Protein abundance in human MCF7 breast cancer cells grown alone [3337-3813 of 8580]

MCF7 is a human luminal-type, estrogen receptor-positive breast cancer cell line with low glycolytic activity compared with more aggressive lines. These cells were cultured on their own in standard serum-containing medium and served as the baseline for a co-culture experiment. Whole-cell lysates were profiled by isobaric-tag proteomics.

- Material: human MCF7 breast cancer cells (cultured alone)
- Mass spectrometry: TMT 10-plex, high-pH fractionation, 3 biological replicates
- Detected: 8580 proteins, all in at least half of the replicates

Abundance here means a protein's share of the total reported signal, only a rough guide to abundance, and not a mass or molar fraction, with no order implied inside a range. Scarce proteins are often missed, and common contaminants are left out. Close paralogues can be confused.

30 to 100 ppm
symbol	description
ABCA3	Phospholipid-transporting ATPase ABCA3
ABCB10	ATP-binding cassette sub-family B member 10, mitochondrial
ABCB6	ATP-binding cassette sub-family B member 6
ABCB7	Iron-sulfur clusters transporter ABCB7, mitochondrial
ACACB	Acetyl-CoA carboxylase 2
ACADSB	Short/branched chain specific acyl-CoA dehydrogenase, mitochondrial
ACOT13	Acyl-coenzyme A thioesterase 13
ACP2	Lysosomal acid phosphatase
ACSS2	Acetyl-coenzyme A synthetase, cytoplasmic
ACTR8	Actin-related protein 8
ADAM15	Disintegrin and metalloproteinase domain-containing protein 15
ADAM9	Disintegrin and metalloproteinase domain-containing protein 9
ADCY9	Adenylate cyclase type 9
ADPGK	ADP-dependent glucokinase
AGFG1	Arf-GAP domain and FG repeat-containing protein 1
AHCYL1	S-adenosylhomocysteine hydrolase-like protein 1
AIF1L	Allograft inflammatory factor 1-like
AKT2	RAC-beta serine/threonine-protein kinase
ALAD	Delta-aminolevulinic acid dehydratase
ANKMY2	Ankyrin repeat and MYND domain-containing protein 2
ANKRD28	Serine/threonine-protein phosphatase 6 regulatory ankyrin repeat subunit A
ANO6	Anoctamin-6
APIP	Methylthioribulose-1-phosphate dehydratase
APOO	MICOS complex subunit MIC26
APPL1	DCC-interacting protein 13-alpha
ARAF	ARAF protein
ARFGAP3	ADP-ribosylation factor GTPase-activating protein 3
ARHGAP10	Rho GTPase-activating protein 10
ARHGEF11	Rho guanine nucleotide exchange factor 11
ARID1B	AT-rich interactive domain-containing protein 1B
ARMC1	Armadillo repeat-containing protein 1
ARMC10	Armadillo repeat-containing protein 10
ARMCX1	Armadillo repeat-containing X-linked protein 1
ARMCX2	Armadillo repeat-containing X-linked protein 2
ARPC5L	Actin-related protein 2/3 complex subunit 5-like protein
ASAP1	Arf-GAP with SH3 domain, ANK repeat and PH domain-containing protein 1
ATG4B	Cysteine protease ATG4B
ATP11C	Phospholipid-transporting ATPase IG
ATP6V0A2	V-type proton ATPase 116 kDa subunit a 2
ATP7A	Copper-transporting ATPase 1
ATPAF1	ATP synthase mitochondrial F1 complex assembly factor 1
AURKA	Aurora kinase A
AVL9	Late secretory pathway protein AVL9 homolog
BEND3	BEN domain-containing protein 3
BLTP3A	Bridge-like lipid transfer protein family member 3A
BOLA2	BolA-like protein 2
BPHL	Serine hydrolase BPHL
BRK1	Protein BRICK1
C2CD5	C2 domain-containing protein 5
CASKIN2	Caskin-2
CASP6	Caspase-6
CAV1	Caveolin-1
CAVIN1	Caveolae-associated protein 1
CBL	E3 ubiquitin-protein ligase CBL
CBR3	Carbonyl reductase [NADPH] 3
CCDC137	Coiled-coil domain-containing protein 137
CCDC25	Coiled-coil domain-containing protein 25
CCNB1	G2/mitotic-specific cyclin-B1
CCND1	G1/S-specific cyclin-D1
CD46	Membrane cofactor protein
CD55	Complement decay-accelerating factor
CDC123	Translation initiation factor eIF2 assembly protein
CDC16	Cell division cycle protein 16 homolog
CDK13	Cyclin-dependent kinase 13
CDK9	Cyclin-dependent kinase 9
CDKN2AIP	CDKN2A-interacting protein
CENPE	Centromere-associated protein E
CEP350	Centrosome-associated protein 350
CFL2	Cofilin-2
CHAF1B	Chromatin assembly factor 1 subunit B
CHEK2	Serine/threonine-protein kinase Chk2
CIB1	Calcium and integrin-binding protein 1
CLK3	Dual specificity protein kinase CLK3
CNNM3	Metal transporter CNNM3
CNOT4	CCR4-NOT transcription complex subunit 4
COG8	Conserved oligomeric Golgi complex subunit 8
COMMD3-BMI1	Protein COMMD3-BMI1
COQ8B	Atypical kinase COQ8B, mitochondrial
COX17	Cytochrome c oxidase copper chaperone
CPPED1	Serine/threonine-protein phosphatase CPPED1
CPSF4	Cleavage and polyadenylation specificity factor subunit 4
CSTF2	Cleavage stimulation factor subunit 2
CYP1B1	Cytochrome P450 1B1
DBT	Lipoamide acyltransferase component of branched-chain alpha-keto acid dehydrogenase complex, mitochondrial
DCAF11	DDB1- and CUL4-associated factor 11
DCUN1D5	DCN1-like protein 5
DDI2	Protein DDI1 homolog 2
DDR1	Epithelial discoidin domain-containing receptor 1
DDRGK1	DDRGK domain-containing protein 1
DECR2	Peroxisomal 2,4-dienoyl-CoA reductase [(3E)-enoyl-CoA-producing]
DHPS	Deoxyhypusine synthase
DIABLO	Diablo IAP-binding mitochondrial protein
DNAJC19	Mitochondrial import inner membrane translocase subunit TIM14
DNAJC5	DnaJ homolog subfamily C member 5
DPP7	Dipeptidyl peptidase 2
DR1	Protein Dr1
DROSHA	Ribonuclease 3
DUS3L	tRNA-dihydrouridine(47) synthase [NAD(P)(+)]-like
DUSP3	Dual specificity protein phosphatase 3
EDRF1	Erythroid differentiation-related factor 1
EEIG2	EEIG family member 2
EGLN1	Egl nine homolog 1
EIF2AK3	Eukaryotic translation initiation factor 2-alpha kinase 3
EIF4E2	Eukaryotic translation initiation factor 4E type 2
ELMO2	Engulfment and cell motility protein 2
ELMOD2	ELMO domain-containing protein 2
EMC10	ER membrane protein complex subunit 10
EMC4	ER membrane protein complex subunit 4
ENPP1	Ectonucleotide pyrophosphatase/phosphodiesterase family member 1
EPS8L1	Epidermal growth factor receptor kinase substrate 8-like protein 1
ERBB2	Receptor tyrosine-protein kinase erbB-2
ERGIC2	Endoplasmic reticulum-Golgi intermediate compartment protein 2
ETFDH	Electron transfer flavoprotein-ubiquinone oxidoreductase, mitochondrial
EXOSC3	Exosome complex component RRP40
EZH2	Histone-lysine N-methyltransferase EZH2
FAM114A2	Protein FAM114A2
FAM120B	Constitutive coactivator of peroxisome proliferator-activated receptor gamma
FAM98C	Protein FAM98C
FBP2	Fructose-1,6-bisphosphatase isozyme 2
FBXL18	F-box/LRR-repeat protein 18
FBXW11	F-box/WD repeat-containing protein 11
FNTA	Protein farnesyltransferase/geranylgeranyltransferase type-1 subunit alpha
FRG1	Protein FRG1
FSAF1	40S small subunit processome assembly factor 1
FUNDC2	FUN14 domain-containing protein 2
GABARAP	Gamma-aminobutyric acid receptor-associated protein
GBP2	Guanylate-binding protein 2
GCA	Grancalcin
GGA1	ADP-ribosylation factor-binding protein GGA1
GIT1	ARF GTPase-activating protein GIT1
GLCE	D-glucuronyl C5-epimerase
GLT8D1	Glycosyltransferase 8 domain-containing protein 1
GMPPA	Mannose-1-phosphate guanylyltransferase regulatory subunit alpha
GOLPH3L	Golgi phosphoprotein 3-like
GOSR1	Golgi SNAP receptor complex member 1
GPC1	Glypican-1
GPT2	Alanine aminotransferase 2
GSK3A	Glycogen synthase kinase-3 alpha
GTF2H2	General transcription factor IIH subunit 2
GTF2H4	General transcription factor IIH subunit 4
GTPBP10	GTP-binding protein 10
GUK1	Guanylate kinase
HACD2	Very-long-chain (3R)-3-hydroxyacyl-CoA dehydratase 2
HECTD4	Probable E3 ubiquitin-protein ligase HECTD4
HEXIM1	Protein HEXIM1
HIRA	Protein HIRA
HLA-C	HLA class I histocompatibility antigen, C alpha chain
HMMR	Hyaluronan mediated motility receptor
HSF1	Heat shock factor protein 1
HSPA13	Heat shock 70 kDa protein 13
HYPK	Huntingtin-interacting protein K
IBA57	Iron-sulfur cluster assembly factor IBA57, mitochondrial
IKBKG	NF-kappa-B essential modulator
ILKAP	Integrin-linked kinase-associated serine/threonine phosphatase 2C
IMP3	U3 small nucleolar ribonucleoprotein protein IMP3
IMPA1	Inositol monophosphatase 1
INTS11	Integrator complex subunit 11
INTS7	Integrator complex subunit 7
IRF2BP2	Interferon regulatory factor 2-binding protein 2
IRF3	Interferon regulatory factor 3
ITGA6	Integrin alpha-6
ITGB5	Integrin beta-5
JARID2	Protein Jumonji
JPT1	Jupiter microtubule associated homolog 1
KCTD3	BTB/POZ domain-containing protein KCTD3
KDM6A	Lysine-specific demethylase 6A
KGD4	Alpha-ketoglutarate dehydrogenase component 4
KIF14	Kinesin-like protein KIF14
KIF3B	Kinesin-like protein KIF3B
KIN	DNA/RNA-binding protein KIN17
KMT2B	Histone-lysine N-methyltransferase 2B
KPNA4	Importin subunit alpha-3
KYAT3	Kynurenine--oxoglutarate transaminase 3
LAMTOR1	Ragulator complex protein LAMTOR1
LCLAT1	Lysocardiolipin acyltransferase 1
LENG8	Leukocyte receptor cluster member 8
LGALS8	Galectin-8
LIMS1	LIM and senescent cell antigen-like-containing domain protein 1
LIN7C	Protein lin-7 homolog C
LLPH	Protein LLP homolog
LNPK	Endoplasmic reticulum junction formation protein lunapark
LRRC41	Leucine-rich repeat-containing protein 41
LRRC57	Leucine-rich repeat-containing protein 57
LRRC8A	Volume-regulated anion channel subunit LRRC8A
LRRFIP2	Leucine-rich repeat flightless-interacting protein 2
LSM2	U6 snRNA-associated Sm-like protein LSm2
LSM7	U6 snRNA-associated Sm-like protein LSm7
LZIC	Protein LZIC
MAIP1	m-AAA protease-interacting protein 1, mitochondrial
MANBA	Beta-mannosidase
MAOA	Amine oxidase [flavin-containing] A
MAP3K7	Mitogen-activated protein kinase kinase kinase 7
MCAM	Cell surface glycoprotein MUC18
MCAT	Malonyl-CoA-acyl carrier protein transacylase, mitochondrial
MCUR1	Mitochondrial calcium uniporter regulator 1
MEAK7	MTOR-associated protein MEAK7
MED16	Mediator of RNA polymerase II transcription subunit 16
MED27	Mediator of RNA polymerase II transcription subunit 27
METTL14	N(6)-adenosine-methyltransferase non-catalytic subunit METTL14
METTL2A	tRNA N(3)-cytidine methyltransferase METTL2A
MFAP1	Microfibrillar-associated protein 1
MGAT1	Alpha-1,3-mannosyl-glycoprotein 2-beta-N-acetylglucosaminyltransferase
MICAL1	[F-actin]-monooxygenase MICAL1
MICOS13	MICOS complex subunit MIC13
MIS18BP1	Mis18-binding protein 1
MKLN1	Muskelin
MKRN2	E3 ubiquitin-protein ligase makorin-2
MLPH	Melanophilin
MLYCD	Malonyl-CoA decarboxylase, mitochondrial
MNAT1	CDK-activating kinase assembly factor MAT1
MOB1B	MOB kinase activator 1B
MORF4L2	Mortality factor 4-like protein 2
MOSPD2	Motile sperm domain-containing protein 2
MPI	Mannose-6-phosphate isomerase
MRI1	Methylthioribose-1-phosphate isomerase
MRPL17	Large ribosomal subunit protein bL17m
MRPL22	39S ribosomal protein L22, mitochondrial
MRPL38	Large ribosomal subunit protein mL38
MRPL48	Large ribosomal subunit protein mL48
MRPL50	Large ribosomal subunit protein mL50
MRPS10	Small ribosomal subunit protein uS10m
MRPS2	Small ribosomal subunit protein uS2m
MRPS25	Small ribosomal subunit protein mS25
MRPS26	Small ribosomal subunit protein mS26
MTHFS	5-formyltetrahydrofolate cyclo-ligase
MTMR14	Phosphatidylinositol-3,5-bisphosphate 3-phosphatase MTMR14
MTX2	Metaxin-2
MYCBP2	E3 ubiquitin-protein ligase MYCBP2
MYO19	Unconventional myosin-XIX
MYO1E	Unconventional myosin-Ie
N4BP1	NEDD4-binding protein 1
N4BP3	NEDD4-binding protein 3
NACC1	Nucleus accumbens-associated protein 1
NCK1	SH2/SH3 adapter protein NCK1
NCS1	Neuronal calcium sensor 1
NDRG3	NDRG family member 3, isoform CRA_c
NDUFA13	NADH dehydrogenase [ubiquinone] 1 alpha subcomplex subunit 13
NDUFB7	NADH dehydrogenase [ubiquinone] 1 beta subcomplex subunit 7
NDUFC2	NADH dehydrogenase [ubiquinone] 1 subunit C2
NDUFV2	NADH dehydrogenase [ubiquinone] flavoprotein 2, mitochondrial
NEMP1	Nuclear envelope integral membrane protein 1
NEPRO	Nucleolus and neural progenitor protein
NFATC2	Nuclear factor of activated T-cells, cytoplasmic 2
NFS1	Cysteine desulfurase
NGDN	Neuroguidin
NIPSNAP3A	Protein NipSnap homolog 3A
NKTR	NK-tumor recognition protein
NMNAT1	Nicotinamide/nicotinic acid mononucleotide adenylyltransferase 1
NMRAL1	NmrA-like family domain-containing protein 1
NOA1	Nitric oxide-associated protein 1
NPC1	NPC intracellular cholesterol transporter 1
NPC2	Epididymal secretory protein E1
NPM3	Nucleoplasmin-3
NRCAM	Neuronal cell adhesion molecule
NSRP1	Nuclear speckle splicing regulatory protein 1
NT5DC3	5'-nucleotidase domain-containing protein 3
NUBP1	Cytosolic Fe-S cluster assembly factor NUBP1
NUF2	Kinetochore protein Nuf2
NUP35	Nucleoporin NUP35
OCIAD2	OCIA domain-containing protein 2
OCLN	Occludin
ORC2	Origin recognition complex subunit 2
OSBPL10	Oxysterol-binding protein-related protein 10
OTUD7B	OTU domain-containing protein 7B
OVCA2	Esterase OVCA2
OXSM	3-oxoacyl-[acyl-carrier-protein] synthase, mitochondrial
PAAF1	Proteasomal ATPase-associated factor 1
PAIP2	Polyadenylate-binding protein-interacting protein 2
PARP2	Poly [ADP-ribose] polymerase 2
PARVA	Alpha-parvin
PAXBP1	PAX3- and PAX7-binding protein 1
PAXIP1	PAX-interacting protein 1
PAXX	Protein PAXX
PCCB	Propionyl-CoA carboxylase beta chain, mitochondrial
PCLAF	PCNA-associated factor
PEAK1	Inactive tyrosine-protein kinase PEAK1
PHAX	Phosphorylated adapter RNA export protein
PHC3	Polyhomeotic-like protein 3
PHKA1	Phosphorylase b kinase regulatory subunit alpha, skeletal muscle isoform
PIGK	GPI-anchor transamidase
PIGO	GPI ethanolamine phosphate transferase 3, catalytic subunit
PIN4	Peptidyl-prolyl cis-trans isomerase NIMA-interacting 4
PIP5K1A	Phosphatidylinositol 4-phosphate 5-kinase type-1 alpha
PIR	Pirin
PITHD1	PITH domain-containing protein 1
PKMYT1	Membrane-associated tyrosine- and threonine-specific cdc2-inhibitory kinase
PLD3	5'-3' exonuclease PLD3
PLEKHA5	Pleckstrin homology domain-containing family A member 5
PLEKHF2	Pleckstrin homology domain-containing family F member 2
PMS2	Mismatch repair endonuclease PMS2
PNPLA6	Patatin-like phospholipase domain-containing protein 6
POFUT1	GDP-fucose protein O-fucosyltransferase 1
POLD2	DNA polymerase delta subunit 2
POLD3	DNA polymerase delta subunit 3
POLR1C	DNA-directed RNA polymerases I and III subunit RPAC1
POLR2H	DNA-directed RNA polymerases I, II, and III subunit RPABC3
POLR3E	DNA-directed RNA polymerase III subunit RPC5
PPHLN1	Periphilin-1
PPIL2	RING-type E3 ubiquitin-protein ligase PPIL2
PPM1D	Protein phosphatase 1D
PPM1H	Protein phosphatase 1H
PPP1R12C	Protein phosphatase 1 regulatory subunit 12C
PPP1R18	Phostensin
PPP1R37	Protein phosphatase 1 regulatory subunit 37
PPP4C	Serine/threonine-protein phosphatase 4 catalytic subunit
PPP4R3B	Serine/threonine-protein phosphatase 4 regulatory subunit 3B
PRCC	Proline-rich protein PRCC
PRIM1	DNA primase small subunit
PRKRIP1	PRKR-interacting protein 1
PRR14L	Protein PRR14L
PTBP2	Polypyrimidine tract-binding protein 2
PTP4A2	Protein tyrosine phosphatase type IVA 2
PTPMT1	Phosphatidylglycerophosphatase and protein-tyrosine phosphatase 1
PTPRJ	Receptor-type tyrosine-protein phosphatase eta
PXDN	Peroxidasin homolog
PYCARD	Apoptosis-associated speck-like protein containing a CARD
QRSL1	Glutamyl-tRNA(Gln) amidotransferase subunit A, mitochondrial
QTRT1	Queuine tRNA-ribosyltransferase catalytic subunit 1
RAB25	Ras-related protein Rab-25
RAB32	Ras-related protein Rab-32
RAB9A	Ras-related protein Rab-9A
RABL3	Rab-like protein 3
RAD18	E3 ubiquitin-protein ligase RAD18
RALB	Ras-related protein Ral-B
RALBP1	RalA-binding protein 1
RALGAPA1	Ral GTPase-activating protein subunit alpha-1
RAP2C	Ras-related protein Rap-2c
RBM45	RNA-binding protein 45
RCC1L	RCC1-like G exchanging factor-like protein
RDH14	Retinol dehydrogenase 14
RELA	Transcription factor p65
RING1	E3 ubiquitin-protein ligase RING1
RIOK1	Serine/threonine-protein kinase RIO1
RIOX1	Ribosomal oxygenase 1
RIPK2	Receptor-interacting serine/threonine-protein kinase 2
RMC1	Regulator of MON1-CCZ1 complex
RNASEH2B	Ribonuclease H2 subunit B
RNASEL	2-5A-dependent ribonuclease
RNASET2	Ribonuclease T2
RNF114	E3 ubiquitin-protein ligase RNF114
ROBO1	Roundabout homolog 1
RP2	Protein XRP2
RPA3	Replication protein A 14 kDa subunit
RPF1	Ribosome production factor 1
RPLP1	Large ribosomal subunit protein P1
RPP38	Ribonuclease P protein subunit p38
RPP40	Ribonuclease P protein subunit p40
RSBN1L	Lysine-specific demethylase RSBN1L
RSL24D1	Probable ribosome biogenesis protein RLP24
RSU1	Ras suppressor protein 1
RTCA	RNA 3'-terminal phosphate cyclase
RTN4IP1	NAD(P)H oxidoreductase RTN4IP1, mitochondrial
RUSF1	RUS family member 1
S100P	Protein S100-P
SAR1B	Small COPII coat GTPase SAR1B
SCAMP1	Secretory carrier-associated membrane protein 1
SCFD2	Sec1 family domain-containing protein 2
SCO1	Protein SCO1 homolog, mitochondrial
SDCBP	Syndecan binding protein (Syntenin), isoform CRA_a
SDE2	Splicing regulator SDE2
SEC11A	Signal peptidase complex catalytic subunit SEC11A
SEC14L1	SEC14-like protein 1
SETD1A	Histone-lysine N-methyltransferase SETD1A
SETD7	Histone-lysine N-methyltransferase SETD7
SF3B4	Splicing factor 3B subunit 4
SH3BP5	SH3 domain-binding protein 5
SH3PXD2B	SH3 and PX domain-containing protein 2B
SIL1	Nucleotide exchange factor SIL1
SIN3B	Paired amphipathic helix protein Sin3b
SLC25A19	Mitochondrial thiamine pyrophosphate carrier
SLC25A20	Mitochondrial carnitine/acylcarnitine carrier protein
SLC25A25	Mitochondrial adenyl nucleotide antiporter SLC25A25
SLC25A32	Solute carrier family 25 member 32
SLC2A1	Solute carrier family 2, facilitated glucose transporter member 1
SLC44A1	Choline transporter-like protein 1
SLC44A2	Choline transporter-like protein 2
SLFN5	Schlafen family member 5
SMARCD1	SWI/SNF-related matrix-associated actin-dependent regulator of chromatin subfamily D member 1
SMTN	Smoothelin
SNAP29	Synaptosomal-associated protein 29
SNX8	Sorting nexin-8
SP100	Nuclear autoantigen Sp-100
SPAG1	Sperm-associated antigen 1
SPAG7	Sperm-associated antigen 7
SPATA20	Spermatogenesis-associated protein 20
SPG21	Maspardin
SPICE1	Spindle and centriole-associated protein 1
SRGAP2	SLIT-ROBO Rho GTPase-activating protein 2
SRP9	Signal recognition particle 9 kDa protein
STAP2	Signal-transducing adaptor protein 2
STK4	Serine/threonine-protein kinase 4
STRN4	Striatin-4
STX4	Syntaxin-4
STX6	Syntaxin-6
STXBP1	Syntaxin-binding protein 1
SUMO1	Small ubiquitin-related modifier 1
SURF1	Surfeit locus protein 1
SURF4	Surfeit locus protein 4
SYPL1	Synaptophysin-like protein 1
SYTL4	Synaptotagmin-like protein 4
TAF4	Transcription initiation factor TFIID subunit 4
TAMM41	Phosphatidate cytidylyltransferase, mitochondrial
TBC1D1	TBC1 domain family member 1
TBC1D10A	TBC1 domain family member 10A
TBC1D10B	TBC1 domain family member 10B
TBC1D13	TBC1 domain family member 13
TBC1D23	TBC1 domain family member 23
TBC1D4	TBC1 domain family member 4
TBCC	Tubulin-specific chaperone C
TCEAL3	Transcription elongation factor A protein-like 3
TDP1	Tyrosyl-DNA phosphodiesterase 1
TENT4B	Terminal nucleotidyltransferase 4B
TFAP2C	Transcription factor AP-2 gamma
THAP12	52 kDa repressor of the inhibitor of the protein kinase
TIMMDC1	Complex I assembly factor TIMMDC1, mitochondrial
TK1	Thymidine kinase, cytosolic
TMED1	Transmembrane emp24 domain-containing protein 1
TMEM192	Transmembrane protein 192
TMEM205	Transmembrane protein 205
TMEM245	Transmembrane protein 245
TMLHE	Trimethyllysine dioxygenase, mitochondrial
TMSB4X	Thymosin beta-4
TMX2	Thioredoxin-related transmembrane protein 2
TMX3	Protein disulfide-isomerase TMX3
TNRC18	Trinucleotide repeat-containing gene 18 protein
TNS3	Tensin-3
TOM1	Target of Myb1 membrane trafficking protein
TOM1L2	TOM1-like protein 2
TOP1MT	DNA topoisomerase I, mitochondrial
TPBG	Trophoblast glycoprotein
TRAF2	TNF receptor-associated factor 2
TRAFD1	TRAF-type zinc finger domain-containing protein 1
TRAPPC10	Trafficking protein particle complex subunit 10
TRMT112	Multifunctional methyltransferase subunit TRM112-like protein
TRPM7	Transient receptor potential cation channel subfamily M member 7
TSEN54	tRNA-splicing endonuclease subunit Sen54
TSPYL1	Testis-specific Y-encoded-like protein 1
TTC27	Tetratricopeptide repeat protein 27
TTC4	Tetratricopeptide repeat protein 4
TTC5	Tetratricopeptide repeat protein 5
TTI1	TELO2-interacting protein 1 homolog
TXN2	Thioredoxin, mitochondrial
UAP1	UDP-N-acetylhexosamine pyrophosphorylase
UBAC1	Ubiquitin-associated domain-containing protein 1
UBL4A	Ubiquitin-like protein 4A
UCHL3	Ubiquitin carboxyl-terminal hydrolase isozyme L3
UCK2	Uridine-cytidine kinase 2
UCKL1	Uridine-cytidine kinase-like 1
UEVLD	Ubiquitin-conjugating enzyme E2 variant 3
UNC13D	Protein unc-13 homolog D
UQCRH	Cytochrome b-c1 complex subunit 6, mitochondrial
UQCRQ	Cytochrome b-c1 complex subunit 8
UROD	Uroporphyrinogen decarboxylase
USP13	Ubiquitin carboxyl-terminal hydrolase 13
USP4	Ubiquitin carboxyl-terminal hydrolase 4
UTP23	rRNA-processing protein UTP23 homolog
VAMP3	Vesicle-associated membrane protein 3
VPS52	Vacuolar protein sorting-associated protein 52 homolog
WASH2P	WAS protein family homolog 2
WASL	Actin nucleation-promoting factor WASL
WBP4	WW domain-binding protein 4
WDR37	WD repeat-containing protein 37
WDR4	tRNA (guanine-N(7)-)-methyltransferase non-catalytic subunit WDR4
WDR55	WD repeat-containing protein 55
WDR74	WD repeat-containing protein 74
WIPI2	WD repeat domain phosphoinositide-interacting protein 2
XXYLT1	Xyloside xylosyltransferase 1
YEATS4	YEATS domain-containing protein 4
YJU2	Splicing factor YJU2
ZBTB7A	Zinc finger and BTB domain-containing protein 7A
ZC3H7B	Zinc finger CCCH domain-containing protein 7B
ZCCHC8	Zinc finger CCHC domain-containing protein 8
ZGPAT	Zinc finger CCCH-type with G patch domain-containing protein
ZMAT2	Zinc finger matrin-type protein 2
ZNF668	Zinc finger protein 668
ZNG1C	Zinc-regulated GTPase metalloprotein activator 1C
ZWILCH	Protein zwilch homolog